## V5HCH2 (Putative cell-matrix adhesion), Ixodes ricinus

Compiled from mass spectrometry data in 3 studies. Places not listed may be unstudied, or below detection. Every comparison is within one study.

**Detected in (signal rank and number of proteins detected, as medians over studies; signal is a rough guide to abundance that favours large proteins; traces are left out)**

  midgut  rank 79 of 800 (3 studies, 39 to 210)

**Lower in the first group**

  midgut of adult female Ixodes ricinus ticks; 1 day of feeding vs unfed: 1.9× (n=3)
  midgut of adult female Ixodes ricinus ticks; 3 days of feeding vs unfed: 7.2× (n=3)
  midgut of adult female Ixodes ricinus ticks; 5 days of feeding vs unfed: 12× (n=3)
  midgut of adult female Ixodes ricinus ticks; 11 days after detachment vs unfed: 8× (n=3)